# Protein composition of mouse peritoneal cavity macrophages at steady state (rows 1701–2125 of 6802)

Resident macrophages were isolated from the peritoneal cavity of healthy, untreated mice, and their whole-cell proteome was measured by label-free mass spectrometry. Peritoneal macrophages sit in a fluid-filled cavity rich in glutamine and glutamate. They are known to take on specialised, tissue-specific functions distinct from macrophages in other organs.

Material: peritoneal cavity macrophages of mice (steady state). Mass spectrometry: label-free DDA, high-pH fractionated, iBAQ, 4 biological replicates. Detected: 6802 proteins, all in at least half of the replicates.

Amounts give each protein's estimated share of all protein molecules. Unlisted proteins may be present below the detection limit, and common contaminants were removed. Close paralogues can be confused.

Rank	Gene	Description	Abundance (ppm)
1701	Ppp1cc	Serine/threonine-protein phosphatase PP1-gamma catalytic subunit	51
1702	Atp1a3	Sodium/potassium-transporting ATPase subunit alpha-3	51
1703	Nenf	Neudesin	51
1704	Sars2	Serine--tRNA ligase, mitochondrial	51
1705	Dpm1	Dolichol-phosphate mannosyltransferase subunit 1	51
1706	Acsl1	Long-chain-fatty-acid--CoA ligase 1	51
1707	Entpd1	Ectonucleoside triphosphate diphosphohydrolase 1	51
1708	Tpr	Nucleoprotein TPR	51
1709	Tgm2	Protein-glutamine gamma-glutamyltransferase 2	51
1710	Psmd1	26S proteasome non-ATPase regulatory subunit 1	51
1711	Ssrp1	FACT complex subunit SSRP1	51
1712	Tmub1	Transmembrane and ubiquitin-like domain-containing protein 1	51
1713	Rae1	mRNA export factor	50
1714	Oxsr1	Serine/threonine-protein kinase OSR1	50
1715	Tm9sf4	Transmembrane 9 superfamily member 4	50
1716	Gpaa1	GPI-anchor transamidase component GPAA1	50
1717	Scpep1	Retinoid-inducible serine carboxypeptidase	50
1718	Casp3	Caspase-3	50
1719	Taok3	Serine/threonine-protein kinase TAO3	50
1720	Emc2	ER membrane protein complex subunit 2	50
1721	Camk1d	Calcium/calmodulin-dependent protein kinase type 1D	50
1722	Numb	Protein numb homolog	50
1723	Bpnt1	3'(2'),5'-bisphosphate nucleotidase 1	50
1724	Pea15	Astrocytic phosphoprotein PEA-15	50
1725	Ppp2r5a	Serine/threonine-protein phosphatase 2A 56 kDa regulatory subunit alpha isoform	50
1726	Ppih	Peptidyl-prolyl cis-trans isomerase H	50
1727	Slc35f6	Solute carrier family 35 member F6	49
1728	Trim47	E3 ubiquitin-protein ligase TRIM47	49
1729	Lactb	Serine beta-lactamase-like protein LACTB, mitochondrial	49
1730	Polr2e	DNA-directed RNA polymerases I, II, and III subunit RPABC1	49
1731	Rab4b	Ras-related protein Rab-4B	49
1732	Arhgap17	Rho GTPase-activating protein 17	49
1733	Tmem30a	Cell cycle control protein 50A	49
1734	Rbpms	RNA-binding protein with multiple splicing	49
1735	C3	Complement C3	49
1736	Ddx46	Probable ATP-dependent RNA helicase DDX46	49
1737	Ezr	Ezrin	49
1738	Tmem256	Transmembrane protein 256	49
1739	Cd47	Leukocyte surface antigen CD47	49
1740	Fxr1	RNA-binding protein FXR1	49
1741	Hs1bp3	HCLS1-binding protein 3	49
1742	Ubap2l	Ubiquitin-associated protein 2-like	49
1743	Rnps1	RNA-binding protein with serine-rich domain 1	49
1744	Exosc8	Exosome complex component RRP43	49
1745	Cald1	Caldesmon 1	49
1746	Fcho2	F-BAR domain only protein 2	49
1747	Ppp1r21	Protein phosphatase 1 regulatory subunit 21	49
1748	Rab9a	Ras-related protein Rab-9A	49
1749	Tomm70	Mitochondrial import receptor subunit TOM70	48
1750	Gmppa	Mannose-1-phosphate guanylyltransferase regulatory subunit alpha	48
1751	Cryzl1	Quinone oxidoreductase-like protein 1	48
1752	Cyp20a1	Cytochrome P450 20A1	48
1753	Cops2	COP9 signalosome complex subunit 2	48
1754	Mfsd10	Major facilitator superfamily domain-containing protein 10	48
1755	Fam136a	Protein FAM136A	48
1756	Rassf2	Ras association domain-containing protein 2	48
1757	Atg5	Autophagy protein 5	48
1758	Trip10	Cdc42-interacting protein 4	48
1759	Ipo5	Importin-5	48
1760	Prpf8	Pre-mRNA-processing-splicing factor 8	48
1761	Cdc5l	Cell division cycle 5-like protein	48
1762	Pgrmc2	Membrane-associated progesterone receptor component 2	48
1763	Smarcc2	SWI/SNF complex subunit SMARCC2	48
1764	Slc3a2	Amino acid transporter heavy chain SLC3A2	48
1765	Ddx19a	ATP-dependent RNA helicase DDX19A	48
1766	Irak4	Interleukin-1 receptor-associated kinase 4	48
1767	Ccz1	Vacuolar fusion protein CCZ1 homolog	48
1768	Edf1	Endothelial differentiation-related factor 1	47
1769	Abcb7	Iron-sulfur clusters transporter ABCB7, mitochondrial	47
1770	Acap2	Arf-GAP with coiled-coil, ANK repeat and PH domain-containing protein 2	47
1771	Prkaa1	5'-AMP-activated protein kinase catalytic subunit alpha-1	47
1772	Drg1	Developmentally-regulated GTP-binding protein 1	47
1773	Denr	Density-regulated protein	47
1774	Brcc3	Lys-63-specific deubiquitinase BRCC36	47
1775	Slc25a20	Mitochondrial carnitine/acylcarnitine carrier protein	47
1776	Sec23a	Protein transport protein Sec23A	47
1777	Apool	MICOS complex subunit Mic27	47
1778	Bloc1s1	Biogenesis of lysosome-related organelles complex 1 subunit 1	47
1779	Pdlim2	PDZ and LIM domain protein 2	47
1780	Eif4b	Eukaryotic translation initiation factor 4B	47
1781	Srgn	Serglycin	47
1782	Eif2a	Eukaryotic translation initiation factor 2A	47
1783	Rad21	Double-strand-break repair protein rad21 homolog	47
1784	Nudt2	Bis(5'-nucleosyl)-tetraphosphatase [asymmetrical]	47
1785	Fundc2	FUN14 domain-containing protein 2	47
1786	Wdr5	WD repeat-containing protein 5	47
1787	Ppp1r18	Phostensin	47
1788	Aldh16a1	Aldehyde dehydrogenase family 16 member A1	47
1789	Top2b	DNA topoisomerase 2-beta	47
1790	Nbeal2	Neurobeachin-like protein 2	46
1791	Bzw2	eIF5-mimic protein 1	46
1792	Nrbp1	Nuclear receptor-binding protein	46
1793	Srp14	Signal recognition particle 14 kDa protein	46
1794	Marcks	Myristoylated alanine-rich C-kinase substrate	46
1795	Rnmt	mRNA cap guanine-N(7) methyltransferase	46
1796	Tspan14	Tetraspanin-14	46
1797	Ech1	Delta(3,5)-Delta(2,4)-dienoyl-CoA isomerase, mitochondrial	46
1798	Tgfb2	Transforming growth factor beta-2 proprotein	46
1799	Commd5	COMM domain-containing protein 5	46
1800	Nt5c	5'(3')-deoxyribonucleotidase, cytosolic type	46
1801	Evi5	Ecotropic viral integration site 5	46
1802	Cyth4	Cytohesin-4	46
1803	Lpcat3	Lysophospholipid acyltransferase 5	46
1804	Uchl5	Ubiquitin carboxyl-terminal hydrolase isozyme L5	46
1805	Hsph1	Heat shock protein 105 kDa	46
1806	Timm44	Mitochondrial import inner membrane translocase subunit TIM44	46
1807	Epb41l1	Band 4.1-like protein 1	46
1808	Rigi	Antiviral innate immune response receptor RIG-I	46
1809	Strn3	Striatin-3	45
1810	Acp6	Lysophosphatidic acid phosphatase type 6	45
1811	Lztfl1	Leucine zipper transcription factor-like protein 1	45
1812	Bag5	BAG family molecular chaperone regulator 5	45
1813	Akr1b10	aldose reductase	45
1814	Htatip2	Protein HTATIP2	45
1815	Pygb	Glycogen phosphorylase, brain form	45
1816	Hnrnpll	Heterogeneous nuclear ribonucleoprotein L-like	45
1817	Hagh	Hydroxyacylglutathione hydrolase, mitochondrial	45
1818	Cbl	E3 ubiquitin-protein ligase CBL	45
1819	Tram1	Translocating chain-associated membrane protein 1	45
1820	Nfya	Nuclear transcription factor Y subunit alpha	45
1821	Adss1	Adenylosuccinate synthetase isozyme 1	45
1822	Dhrs4	Dehydrogenase/reductase SDR family member 4	45
1823	Arl6ip1	ADP-ribosylation factor-like protein 6-interacting protein 1	45
1824	Rala	Ras-related protein Ral-A	45
1825	Ndufb6	NADH dehydrogenase [ubiquinone] 1 beta subcomplex subunit 6	45
1826	Pole3	DNA polymerase epsilon subunit 3	45
1827	Hide1	Protein HIDE1	44
1828	Hm13	Signal peptide peptidase	44
1829	Btk	Tyrosine-protein kinase BTK	44
1830	Vps35l	VPS35 endosomal protein-sorting factor-like	44
1831	Vps16	Vacuolar protein sorting-associated protein 16 homolog	44
1832	Cmtm7	CKLF-like MARVEL transmembrane domain-containing protein 7	44
1833	Csde1	Cold shock domain-containing protein E1	44
1834	Lactb2	Endoribonuclease LACTB2	44
1835	Mcub	Calcium uniporter regulatory subunit MCUb, mitochondrial	44
1836	S100a1	Protein S100-A1	44
1837	Hcfc1	Host cell factor 1	44
1838	Aimp2	Aminoacyl tRNA synthase complex-interacting multifunctional protein 2	44
1839	Afg3l2	Mitochondrial inner membrane m-AAA protease component AFG3L2	44
1840	Dkc1	H/ACA ribonucleoprotein complex subunit DKC1	44
1841	Fbxo22	F-box only protein 22	44
1842	Ano6	Anoctamin-6	44
1843	Iscu	Iron-sulfur cluster assembly enzyme ISCU	44
1844	Ripk1	Receptor-interacting serine/threonine-protein kinase 1	44
1845	Palm	Paralemmin-1	44
1846	Slc31a1	High affinity copper uptake protein 1	44
1847	Ubtf	Nucleolar transcription factor 1	44
1848	Crkl	Crk-like protein	44
1849	Commd6	COMM domain-containing protein 6	44
1850	Chmp6	Charged multivesicular body protein 6	44
1851	Ndufa9	NADH dehydrogenase [ubiquinone] 1 alpha subcomplex subunit 9, mitochondrial	43
1852	Q8C708	Transmembrane protein C16orf54 homolog	43
1853	Rabac1	Prenylated Rab acceptor protein 1	43
1854	Ppp1r12a	Protein phosphatase 1 regulatory subunit 12A	43
1855	Lin7c	Protein lin-7 homolog C	43
1856	Cops7a	COP9 signalosome complex subunit 7a	43
1857	Synpo2	Synaptopodin-2	43
1858	Ubxn1	UBX domain-containing protein 1	43
1859	Cd2ap	CD2-associated protein	43
1860	Vrk1	Serine/threonine-protein kinase VRK1	43
1861	Rida	2-iminobutanoate/2-iminopropanoate deaminase	43
1862	Ccar2	Cell cycle and apoptosis regulator protein 2	43
1863	Ado	2-aminoethanethiol dioxygenase	43
1864	Thrap3	Thyroid hormone receptor-associated protein 3	43
1865	Bphl	Serine hydrolase BPHL	43
1866	Samsn1	SAM domain-containing protein SAMSN-1	43
1867	Tbl2	Transducin beta-like protein 2	43
1868	Thoc7	THO complex subunit 7 homolog	43
1869	Supt16h	FACT complex subunit SPT16	42
1870	Ggct	Gamma-glutamylcyclotransferase	42
1871	Tomm20	Mitochondrial import receptor subunit TOM20 homolog	42
1872	Rasgrp2	RAS guanyl-releasing protein 2	42
1873	Gga1	ADP-ribosylation factor-binding protein GGA1	42
1874	Commd9	COMM domain-containing protein 9	42
1875	Apeh	Acylamino-acid-releasing enzyme	42
1876	Gba1	Lysosomal acid glucosylceramidase	42
1877	Eps8	Epidermal growth factor receptor kinase substrate 8	42
1878	Supt5h	Transcription elongation factor SPT5	42
1879	Snx27	Sorting nexin-27	42
1880	Rbm25	RNA-binding protein 25	42
1881	Gbp7	Guanylate-binding protein 7	42
1882	Ednrb	Endothelin receptor type B	42
1883	Ctnnd1	Catenin delta-1	42
1884	H2-Ab1	H-2 class II histocompatibility antigen, A beta chain	42
1885	Sec63	Translocation protein SEC63 homolog	42
1886	Tsnax	Translin-associated protein X	42
1887	Commd4	COMM domain-containing protein 4	42
1888	Tax1bp3	Tax1-binding protein 3	42
1889	Vav1	Proto-oncogene vav	42
1890	Emc8	ER membrane protein complex subunit 8	42
1891	Safb2	Scaffold attachment factor B2	42
1892	Smarce1	SWI/SNF-related matrix-associated actin-dependent regulator of chromatin subfamily E member 1	41
1893	Nsun2	RNA cytosine C(5)-methyltransferase NSUN2	41
1894	Rcsd1	CapZ-interacting protein	41
1895	Dnaja1	DnaJ homolog subfamily A member 1	41
1896	Rbpj	Recombining binding protein suppressor of hairless	41
1897	Nfam1	NFAT activation molecule 1	41
1898	Nhp2	H/ACA ribonucleoprotein complex subunit 2	41
1899	Vps13c	Intermembrane lipid transfer protein VPS13C	41
1900	Bnip1	Vesicle transport protein SEC20	41
1901	Zmpste24	CAAX prenyl protease 1 homolog	41
1902	Trnt1	CCA tRNA nucleotidyltransferase 1, mitochondrial	41
1903	Jpt1	Jupiter microtubule associated homolog 1	41
1904	Slc39a7	Zinc transporter SLC39A7	41
1905	Dock8	Dedicator of cytokinesis protein 8	41
1906	Cd37	Leukocyte antigen CD37	41
1907	Lrpprc	Leucine-rich PPR motif-containing protein, mitochondrial	41
1908	Eif5b	Eukaryotic translation initiation factor 5B	41
1909	Tbc1d13	TBC1 domain family member 13	41
1910	Serpinc1	Antithrombin-III	41
1911	Psmg3	Proteasome assembly chaperone 3	41
1912	Tbl1xr1	F-box-like/WD repeat-containing protein TBL1XR1	41
1913	Ubl4a	Ubiquitin-like protein 4A	41
1914	Washc1	WASH complex subunit 1	41
1915	Ero1a	ERO1-like protein alpha	41
1916	Hspa4l	Heat shock 70 kDa protein 4L	41
1917	Fcgr4	Low affinity immunoglobulin gamma Fc region receptor III-A	41
1918	Tsfm	Elongation factor Ts, mitochondrial	41
1919	Dbt	Lipoamide acyltransferase component of branched-chain alpha-keto acid dehydrogenase complex, mitochondrial	41
1920	Hars2	Histidine--tRNA ligase, mitochondrial	41
1921	Mob4	MOB-like protein phocein	41
1922	Rab3d	Ras-related protein Rab-3D	40
1923	Coasy	Bifunctional coenzyme A synthase	40
1924	Igtp	Immunity-related GTPase family M protein 3	40
1925	H2-Aa	H-2 class II histocompatibility antigen, A-U alpha chain	40
1926	Eci2	Enoyl-CoA delta isomerase 2	40
1927	Nmral1	NmrA-like family domain-containing protein 1	40
1928	Ikbkb	Inhibitor of nuclear factor kappa-B kinase subunit beta	40
1929	Lpxn	Leupaxin	40
1930	Tmem214	Transmembrane protein 214	40
1931	Plaa	Phospholipase A-2-activating protein	40
1932	Eral1	GTPase Era, mitochondrial	40
1933	Hikeshi	Protein Hikeshi	40
1934	Rap2c	Ras-related protein Rap-2c	40
1935	Timm8b	Mitochondrial import inner membrane translocase subunit Tim8 B	40
1936	Ifi35	Interferon-induced 35 kDa protein homolog	40
1937	Dennd10	DENN domain-containing protein 10	40
1938	Lrrc47	Leucine-rich repeat-containing protein 47	40
1939	Scfd1	Sec1 family domain-containing protein 1	40
1940	Ncstn	Nicastrin	40
1941	Znf512	Zinc finger protein 512	40
1942	Nek7	Serine/threonine-protein kinase Nek7	40
1943	Cdv3	Protein CDV3	40
1944	Acbd3	Golgi resident protein GCP60	40
1945	Aif1	Allograft inflammatory factor 1	40
1946	Sart1	U4/U6.U5 tri-snRNP-associated protein 1	40
1947	Crk	Adapter molecule crk	40
1948	Akr7a2	Aflatoxin B1 aldehyde reductase member 2	39
1949	Jpt2	Jupiter microtubule associated homolog 2	39
1950	Oxsm	3-oxoacyl-[acyl-carrier-protein] synthase, mitochondrial	39
1951	Exosc7	Exosome complex exonuclease RRP42	39
1952	Smad3	Mothers against decapentaplegic homolog 3	39
1953	Acot1	Acyl-coenzyme A thioesterase 1	39
1954	Pmpca	Mitochondrial-processing peptidase subunit alpha	39
1955	Plaat3	Phospholipase A and acyltransferase 3	39
1956	Tap2	Antigen peptide transporter 2	39
1957	Ptpn18	Tyrosine-protein phosphatase non-receptor type 18	39
1958	Polr2c	DNA-directed RNA polymerase II subunit RPB3	39
1959	Oxct1	Succinyl-CoA:3-ketoacid coenzyme A transferase 1, mitochondrial	39
1960	Sumf1	Formylglycine-generating enzyme	39
1961	Fcgr3	Fc receptor, IgG, low affinity III	39
1962	Mta2	Metastasis-associated protein MTA2	39
1963	Tprg1l	Tumor protein p63-regulated gene 1-like protein	39
1964	Abcf1	ATP-binding cassette sub-family F member 1	39
1965	Dnm1l	Dynamin-1-like protein	39
1966	Pmpcb	Mitochondrial-processing peptidase subunit beta	38
1967	Ppp6r3	Serine/threonine-protein phosphatase 6 regulatory subunit 3	38
1968	Trappc2l	Trafficking protein particle complex subunit 2-like protein	38
1969	Adam10	Disintegrin and metalloproteinase domain-containing protein 10	38
1970	Smndc1	Survival of motor neuron-related-splicing factor 30	38
1971	Wnk1	Serine/threonine-protein kinase WNK1	38
1972	Frg1	Protein FRG1	38
1973	Clpp	ATP-dependent Clp protease proteolytic subunit, mitochondrial	38
1974	Smpdl3b	Acid sphingomyelinase-like phosphodiesterase 3b	38
1975	Commd7	COMM domain-containing protein 7	38
1976	Borcs7	BLOC-1-related complex subunit 7	38
1977	Mri1	Methylthioribose-1-phosphate isomerase	38
1978	Mpst	3-mercaptopyruvate sulfurtransferase	38
1979	Rbmx2	RNA-binding motif protein, X-linked 2	38
1980	Ddx39a	ATP-dependent RNA helicase DDX39A	38
1981	Clybl	Citramalyl-CoA lyase, mitochondrial	38
1982	Luc7l3	Luc7-like protein 3	38
1983	Auh	Methylglutaconyl-CoA hydratase, mitochondrial	38
1984	Rap1gap2	Rap1 GTPase-activating protein 2	38
1985	Arl3	ADP-ribosylation factor-like protein 3	38
1986	Marco	Macrophage receptor MARCO	38
1987	Nop2	28S rRNA (cytosine-C(5))-methyltransferase	37
1988	Grk6	G protein-coupled receptor kinase 6	37
1989	G3bp2	Ras GTPase-activating protein-binding protein 2	37
1990	Rabif	Guanine nucleotide exchange factor MSS4	37
1991	Sp100	Nuclear autoantigen Sp-100	37
1992	Afg2a	ATPase family gene 2 protein homolog A	37
1993	Grk2	Beta-adrenergic receptor kinase 1	37
1994	Prkcb	Protein kinase C beta type	37
1995	Rilpl2	RILP-like protein 2	37
1996	Vac14	Protein VAC14 homolog	37
1997	Pck2	Phosphoenolpyruvate carboxykinase [GTP], mitochondrial	37
1998	Vps45	Vacuolar protein sorting-associated protein 45	37
1999	As3mt	Arsenite methyltransferase	37
2000	Tmem109	Voltage-gated monoatomic cation channel TMEM109	37
2001	Lpl	Lipoprotein lipase	37
2002	Irf5	Interferon regulatory factor 5	36
2003	Shmt2	Serine hydroxymethyltransferase, mitochondrial	36
2004	Actr1b	Beta-centractin	36
2005	Hpx	Hemopexin	36
2006	Borcs5	BLOC-1-related complex subunit 5	36
2007	Kbtbd11	Kelch repeat and BTB domain-containing protein 11	36
2008	Stx6	Syntaxin-6	36
2009	Leprot	Leptin receptor gene-related protein	36
2010	Stk38	Serine/threonine-protein kinase 38	36
2011	Srsf10	Serine/arginine-rich splicing factor 10	36
2012	Babam2	BRISC and BRCA1-A complex member 2	36
2013	Hnmt	Histamine N-methyltransferase	36
2014	Ybx3	Y-box-binding protein 3	36
2015	Tsg101	Tumor susceptibility gene 101 protein	36
2016	Mboat7	Membrane-bound acylglycerophosphatidylinositol O-acyltransferase MBOAT7	36
2017	Ppp6r1	Serine/threonine-protein phosphatase 6 regulatory subunit 1	36
2018	Pxn	Paxillin	36
2019	Cggbp1	CGG triplet repeat-binding protein 1	36
2020	Soat1	Sterol O-acyltransferase 1	35
2021	Stmn1	Stathmin	35
2022	Bud31	Protein BUD31 homolog	35
2023	Hibadh	3-hydroxyisobutyrate dehydrogenase, mitochondrial	35
2024	Dusp23	Dual specificity protein phosphatase 23	35
2025	Tgfbi	Transforming growth factor-beta-induced protein ig-h3	35
2026	Lsm14a	Protein LSM14 homolog A	35
2027	Pirb	Paired immunoglobulin-like receptor B	35
2028	Ptpn23	Tyrosine-protein phosphatase non-receptor type 23	35
2029	Coq9	Ubiquinone biosynthesis protein COQ9, mitochondrial	35
2030	Col14a1	Collagen alpha-1(XIV) chain	35
2031	Uba5	Ubiquitin-like modifier-activating enzyme 5	35
2032	Xrn2	5'-3' exoribonuclease 2	35
2033	Lars1	Leucine--tRNA ligase, cytoplasmic	35
2034	Card19	Caspase recruitment domain-containing protein 19	35
2035	Uba7	Ubiquitin-like modifier-activating enzyme 7	35
2036	Mtco1	Cytochrome c oxidase subunit 1	35
2037	Micu1	Calcium uptake protein 1, mitochondrial	35
2038	Nrdc	Nardilysin	35
2039	Arhgef6	Rho guanine nucleotide exchange factor 6	35
2040	Hsdl2	Hydroxysteroid dehydrogenase-like protein 2	35
2041	Nup54	Nuclear pore complex protein Nup54	35
2042	Cd300ld3	CMRF35-like molecule 3	35
2043	Iars2	Isoleucine--tRNA ligase, mitochondrial	35
2044	Slc28a2	Sodium/nucleoside cotransporter 2	35
2045	Ythdf3	YTH domain-containing family protein 3	35
2046	Cdk13	Cyclin-dependent kinase 13	35
2047	Isg15	Ubiquitin-like protein ISG15	35
2048	Prkag1	5'-AMP-activated protein kinase subunit gamma-1	35
2049	Ptk2b	Protein-tyrosine kinase 2-beta	35
2050	Gmps	GMP synthase [glutamine-hydrolyzing]	35
2051	Serpinb9	Leukocyte elastase inhibitor	35
2052	Pitpnb	Phosphatidylinositol transfer protein beta isoform	35
2053	Dlgap4	Disks large-associated protein 4	34
2054	Naa15	N-alpha-acetyltransferase 15, NatA auxiliary subunit	34
2055	Man2b2	Epididymis-specific alpha-mannosidase	34
2056	Cd209b	CD209 antigen-like protein B	34
2057	Atp6ap1	V-type proton ATPase subunit S1	34
2058	Cox20	Cytochrome c oxidase assembly protein COX20, mitochondrial	34
2059	Sun2	SUN domain-containing protein 2	34
2060	Mmut	Methylmalonyl-CoA mutase, mitochondrial	34
2061	Pdcl3	Phosducin-like protein 3	34
2062	Arhgap12	Rho GTPase-activating protein 12	34
2063	Sirt2	NAD-dependent protein deacetylase sirtuin-2	34
2064	Anpep	Aminopeptidase N	34
2065	Gapvd1	GTPase-activating protein and VPS9 domain-containing protein 1	34
2066	Atxn2l	Ataxin-2-like protein	34
2067	Tmem11	Transmembrane protein 11, mitochondrial	34
2068	Cmtm3	CKLF-like MARVEL transmembrane domain-containing protein 3	34
2069	Nrm	Nurim	34
2070	Prpf4	U4/U6 small nuclear ribonucleoprotein Prp4	34
2071	Srsf9	Serine/arginine-rich splicing factor 9	34
2072	Wdr77	Methylosome protein WDR77	34
2073	Smu1	WD40 repeat-containing protein SMU1	34
2074	Gfus	GDP-L-fucose synthase	34
2075	Pip4k2b	Phosphatidylinositol 5-phosphate 4-kinase type-2 beta	34
2076	Irf2bp2	Interferon regulatory factor 2-binding protein 2	34
2077	Apoa1	Apolipoprotein A-I	34
2078	Fes	Tyrosine-protein kinase Fes/Fps	34
2079	Aars1	Alanine--tRNA ligase, cytoplasmic	34
2080	Synj2bp	Synaptojanin-2-binding protein	34
2081	Irgm2	Immunity-related GTPase family M protein 2	34
2082	Bid	BH3-interacting domain death agonist	34
2083	Fkbp1b	Peptidyl-prolyl cis-trans isomerase FKBP1B	33
2084	Pde6d	Retinal rod rhodopsin-sensitive cGMP 3',5'-cyclic phosphodiesterase subunit delta	33
2085	Ikbkg	NF-kappa-B essential modulator	33
2086	Snw1	SNW domain-containing protein 1	33
2087	Exoc5	Exocyst complex component 5	33
2088	Flot2	Flotillin-2	33
2089	Lbh	Protein LBH	33
2090	Psmd14	26S proteasome non-ATPase regulatory subunit 14	33
2091	Ddrgk1	DDRGK domain-containing protein 1	33
2092	Gfpt1	Glutamine--fructose-6-phosphate aminotransferase [isomerizing] 1	33
2093	Fasn	Fatty acid synthase	33
2094	Agk	Acylglycerol kinase, mitochondrial	33
2095	Cbx5	Chromobox protein homolog 5	33
2096	Ifi207	Interferon activated gene 207	33
2097	Nup93	Nuclear pore complex protein Nup93	33
2098	Osgep	tRNA N6-adenosine threonylcarbamoyltransferase	33
2099	Wdr82	WD repeat-containing protein 82	33
2100	Zbtb8os	Protein archease	33
2101	Hdhd2	Haloacid dehalogenase-like hydrolase domain-containing protein 2	33
2102	Faf2	FAS-associated factor 2	33
2103	Akr1e2	1,5-anhydro-D-fructose reductase	33
2104	Map1s	Microtubule-associated protein 1S	33
2105	Snx4	Sorting nexin-4	33
2106	Mocs1	Molybdenum cofactor biosynthesis protein 1	33
2107	Strn	Striatin	33
2108	Ltbp1	Latent-transforming growth factor beta-binding protein 1	33
2109	Sdc3	Syndecan-3	33
2110	Gripap1	GRIP1-associated protein 1	33
2111	Atad3a	ATPase family AAA domain-containing protein 3A	33
2112	Adpgk	ADP-dependent glucokinase	33
2113	Mtx2	Metaxin-2	33
2114	Prkra	Interferon-inducible double-stranded RNA-dependent protein kinase activator A	32
2115	Skic8	Superkiller complex protein 8	32
2116	Ppil1	Peptidyl-prolyl cis-trans isomerase-like 1	32
2117	Aldh7a1	Alpha-aminoadipic semialdehyde dehydrogenase	32
2118	Vma22	Vacuolar ATPase assembly protein VMA22	32
2119	Ldah	Lipid droplet-associated hydrolase	32
2120	Metap2	Methionine aminopeptidase 2	32
2121	Ssh2	Protein phosphatase Slingshot homolog 2	32
2122	Exoc7	Exocyst complex component 7	32
2123	Ccdc124	Coiled-coil domain-containing protein 124	32
2124	Nae1	NEDD8-activating enzyme E1 regulatory subunit	32
2125	Vps33a	Vacuolar protein sorting-associated protein 33A	32